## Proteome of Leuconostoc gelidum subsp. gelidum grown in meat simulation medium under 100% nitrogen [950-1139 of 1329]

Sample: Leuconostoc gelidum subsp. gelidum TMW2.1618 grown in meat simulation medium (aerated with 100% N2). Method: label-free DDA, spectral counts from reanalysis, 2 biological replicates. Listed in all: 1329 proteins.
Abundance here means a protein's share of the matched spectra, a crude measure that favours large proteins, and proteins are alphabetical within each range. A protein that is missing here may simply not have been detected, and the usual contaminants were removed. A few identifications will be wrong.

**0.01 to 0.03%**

| Gene | Protein |
| --- | --- |
| A0A9Q3SWQ4 | Methylenetetrahydrofolate reductase |
| acpS | Holo-[acyl-carrier-protein] synthase |
| alr | Alanine racemase |
| C122C_0007 | PTS system, beta-glucoside-specific IIB component / PTS system, beta-glucoside-specific IIC component / PTS system, beta-glucoside-specific IIA component |
| C122C_0063 | MarR family transcriptional regulator |
| C122C_0072 | Predicted transcriptional regulator |
| C122C_0077 | D-3-phosphoglycerate dehydrogenase |
| C122C_0218 | MFS transporter |
| C122C_0226 | Heptaprenyl diphosphate synthase component II |
| C122C_0278 | Drug resistance transporter, EmrB/QacA family |
| C122C_0295 | DNA double-strand break repair rad50 ATPase |
| C122C_0300 | Inositol monophosphatase family protein |
| C122C_0301 | UPF0223 family protein |
| C122C_0343 | UDP-N-acetylmuramate--alanine ligase |
| C122C_0361 | Nucleoside triphosphate/diphosphate phosphatase |
| C122C_0487 | Conserved domain protein |
| C122C_0503 | PTS cellobiose transporter subunit IIB |
| C122C_0509 | UPF0122 protein C122C_0509 |
| C122C_0532 | LysM peptidoglycan-binding domain-containing protein |
| C122C_0544 | Chromosome replication initiation protein dnaD |
| C122C_0563 | MFS transporter |
| C122C_0755 | Plasmid mobilization protein, truncated |
| C122C_0756 | RepB |
| C122C_0781 | D-alanyl-D-alanine carboxypeptidase |
| C122C_0836 | Uncharacterized protein |
| C122C_0847 | ATP-binding protein |
| C122C_0909 | NAD(P)H-binding protein |
| C122C_0950 | Fructose permease |
| C122C_0960 | Beta-lactamase class C and other penicillin binding proteins |
| C122C_0970 | NUDIX domain-containing protein |
| C122C_1020 | Acid sugar phosphatase |
| C122C_1036 | Acetylornithine aminotransferase |
| C122C_1053 | OsmC family protein |
| C122C_1059 | Rrf2 family transcriptional regulator, group III |
| C122C_1102 | Lactose and galactose permease, GPH translocator family |
| C122C_1166 | Alkaline shock response membrane anchor protein AmaP |
| C122C_1173 | PadR family transcriptional regulator |
| C122C_1206 | YitT family protein |
| C122C_1267 | 5'-nucleotidase family protein in cluster with NagD-like phosphatase |
| C122C_1282 | NCS2 family nucleobase:cation symporter |
| C122C_1306 | Ascorbate-specific PTS system, EIIB component |
| C122C_1312 | Metal homeostasis protein |
| C122C_1417 | 3-oxoacyl-[acyl-carrier protein] reductase |
| C122C_1454 | DUF1828 domain-containing protein |
| C122C_1503 | Lyzozyme M1 (1,4-beta-N-acetylmuramidase) |
| C122C_1513 | YaaL family protein |
| C122C_1540 | Lysine-specific permease |
| C122C_1546 | Nucleoid-associated protein |
| C122C_1565 | Hydroxymethylpyrimidine/phosphomethylpyrimidine kinase |
| C122C_1611 | Acid-resistant locus arl7 |
| C122C_1621 | Iron-sulfur cluster assembly scaffold protein for SUF system, SufE2 |
| C122C_1637 | ABC transporter permease |
| C122C_1662 | DUF1304 domain-containing protein |
| C122C_1666 | Rrf2 family transcriptional regulator |
| C122C_1705 | ABC-type cobalt transport system, ATPase component |
| C122C_1814 | AI-2E family transporter |
| C122C_1821 | Esterase family protein |
| C122C_1866 | Uncharacterized protein |
| C122C_1902 | Dihydroxyacetone kinase family protein |
| C122C_1910 | Protein serine/threonine phosphatase PrpC, regulation of stationary phase |
| C122C_1988 | Epimerase KguE |
| C122C_1991 | Na+/H+ antiporter |
| C122C_1994 | DUF3042 family protein |
| cadA | P-type Cu(+) transporter |
| dltB | Teichoic acid D-alanyltransferase |
| fni | Isopentenyl-diphosphate delta-isomerase |
| hslO | 33 kDa chaperonin |
| KII88_00060 | Plasmid recombination protein |
| KII88_00100 | Glycosyltransferase |
| KII88_00200 | Uncharacterized protein |
| KII88_00240 | PTS lactose/cellobiose transporter subunit IIA |
| KII88_00245 | NAD(P)/FAD-dependent oxidoreductase |
| KII88_00285 | NAD(P)H-binding protein |
| KII88_00370 | Winged helix-turn-helix transcriptional regulator |
| KII88_00970 | Pseudouridine synthase |
| KII88_00995 | LacI family DNA-binding transcriptional regulator |
| KII88_01000 | Tautomerase |
| KII88_01060 | Cold-shock protein |
| KII88_01150 | N-acetyldiaminopimelate deacetylase |
| KII88_01200 | Copper homeostasis protein cutC homolog |
| KII88_01650 | DUF177 domain-containing protein |
| KII88_01750 | Glycosyltransferase |
| KII88_01815 | Bifunctional folylpolyglutamate synthase/dihydrofolate synthase |
| KII88_01825 | Serine hydrolase |
| KII88_02650 | D-alanyl-D-alanine carboxypeptidase |
| KII88_02660 | Response regulator transcription factor |
| KII88_02760 | Aminoacyltransferase FemA |
| KII88_03005 | Na+/H+ antiporter |
| KII88_03015 | Lipase chaperone |
| KII88_03060 | NAD(P)H-dependent oxidoreductase |
| KII88_03165 | Uncharacterized protein |
| KII88_03640 | Amino acid permease |
| KII88_03655 | Flavodoxin domain-containing protein |
| KII88_03685 | Multidrug resistance ABC transporter ATP-binding and permease protein |
| KII88_03710 | Methylenetetrahydrofolate reductase |
| KII88_03750 | DivIVA domain-containing protein |
| KII88_04325 | phosphomevalonate kinase |
| KII88_04520 | Amino acid ABC transporter ATP-binding protein |
| KII88_04750 | D-2-hydroxyacid dehydrogenase |
| KII88_05090 | Peptide-binding protein |
| KII88_05105 | MFS transporter |
| KII88_05380 | Amino acid ABC transporter permease |
| KII88_05910 | 2,3-butanediol dehydrogenase |
| KII88_05925 | Aldo/keto reductase |
| KII88_05945 | LacI family DNA-binding transcriptional regulator |
| KII88_06070 | Stress response regulator gls24 homolog |
| KII88_06175 | Class I SAM-dependent methyltransferase |
| KII88_06215 | UPF0346 protein KII88_06215 |
| KII88_06450 | Energy-coupling factor transporter ATP-binding protein EcfA2 |
| KII88_06700 | Glycosyltransferase |
| KII88_06710 | DUF4811 domain-containing protein |
| KII88_06855 | GNAT family N-acetyltransferase |
| KII88_07075 | Cof-type HAD-IIB family hydrolase |
| KII88_07180 | Glycerophosphodiester phosphodiesterase |
| KII88_07200 | Alpha/beta hydrolase |
| KII88_07355 | Amino acid permease |
| KII88_07540 | LacI family DNA-binding transcriptional regulator |
| KII88_07660 | Riboflavin biosynthesis protein RibT |
| KII88_07830 | Diacylglycerol kinase family protein |
| KII88_07855 | Aspartokinase |
| KII88_08160 | Cysteine desulfurase |
| KII88_08465 | Regulatory protein YycH domain-containing protein |
| KII88_08475 | Trypsin-like peptidase domain-containing protein |
| KII88_08635 | Rod shape-determining protein RodA |
| KII88_08685 | ABC transporter permease |
| KII88_08785 | Acyl-ACP thioesterase |
| KII88_08845 | Thioredoxin family protein |
| KII88_09055 | DUF956 family protein |
| KII88_09275 | Type IA DNA topoisomerase |
| KII88_09360 | GntR family transcriptional regulator |
| KII88_09450 | Diacylglycerol kinase family lipid kinase |
| KII88_09485 | Asp23/Gls24 family envelope stress response protein |
| KII88_09540 | Uncharacterized protein |
| KIJ07_00770 | PRD domain-containing protein |
| KIJ07_01095 | Leucine-rich repeat protein |
| KIJ07_01170 | NADP-dependent oxidoreductase |
| KIJ07_03285 | Glycoside-pentoside-hexuronide (GPH):cation symporter |
| KIJ07_04055 | VTT domain-containing protein |
| KIJ07_04400 | DnaJ domain-containing protein |
| KIJ07_04475 | ABC transporter ATP-binding protein |
| KIJ07_04640 | Replication protein RepB C-terminal domain-containing protein |
| KIJ07_04650 | DNA-binding protein |
| KIJ07_04665 | Uncharacterized protein |
| KIJ07_04680 | Winged helix-turn-helix transcriptional regulator |
| KIJ07_05265 | ABC transporter substrate-binding protein/permease |
| KIJ07_06415 | Glycerophosphoryl diester phosphodiesterase |
| KIJ07_06420 | tetrahydrofolate synthase |
| KIJ07_06445 | Toxin-antitoxin system HicB family antitoxin |
| KIJ07_06575 | Uncharacterized protein |
| KIJ07_06595 | Gfo/Idh/MocA family oxidoreductase |
| KIJ12_00310 | Regulatory protein YycH domain-containing protein |
| KIJ12_00380 | Transcriptional regulator |
| KIJ12_00420 | 2-dehydropantoate 2-reductase |
| KIJ12_00600 | DNA polymerase III subunit delta |
| KIJ12_00695 | Gamma-glutamyl-gamma-aminobutyrate hydrolase family protein |
| KIJ12_01215 | VIT family protein |
| KIJ12_02135 | N-acetyldiaminopimelate deacetylase |
| KIJ12_03930 | Bacteriocin immunity protein |
| KIJ12_04095 | Uncharacterized protein |
| KIJ12_04120 | Glycosyltransferase |
| KIJ12_05065 | Helix-turn-helix transcriptional regulator |
| KIJ12_05095 | LysM peptidoglycan-binding domain-containing protein |
| KIJ12_05245 | Alpha/beta hydrolase |
| KIJ12_05335 | DUF975 family protein |
| KIJ12_05565 | NADP-dependent oxidoreductase |
| KIJ12_06015 | PLP-dependent transferase |
| KIJ12_07315 | 3-oxoacyl-ACP reductase |
| KIJ12_08440 | Multidrug resistance ABC transporter ATP-binding and permease protein |
| KIJ12_08960 | MFS transporter |
| mgtE | Magnesium transporter MgtE |
| mraY | Phospho-N-acetylmuramoyl-pentapeptide-transferase |
| mraZ | Transcriptional regulator MraZ |
| mutY | Adenine DNA glycosylase |
| nrdD | Anaerobic ribonucleoside-triphosphate reductase |
| priA | Replication restart protein PriA |
| proB | Glutamate 5-kinase |
| pstC | Phosphate transport system permease protein |
| pyrF | Orotidine 5'-phosphate decarboxylase |
| rbfA | Ribosome-binding factor A |
| recF | DNA replication and repair protein RecF |
| rlmH | Ribosomal RNA large subunit methyltransferase H |
| rpe | Ribulose-phosphate 3-epimerase |
| rqcP | RQC P-site tRNA stabilizing factor |
| secG | Protein-export membrane protein SecG |
| thiM | Hydroxyethylthiazole kinase |
| tmcAL | tRNA(Met) cytidine acetate ligase |
| truA | tRNA pseudouridine synthase A |
| ugpC | Sn-glycerol-3-phosphate ABC transporter ATP-binding protein UgpC |
| ung | Uracil-DNA glycosylase |
| yaaA | S4 domain-containing protein YaaA |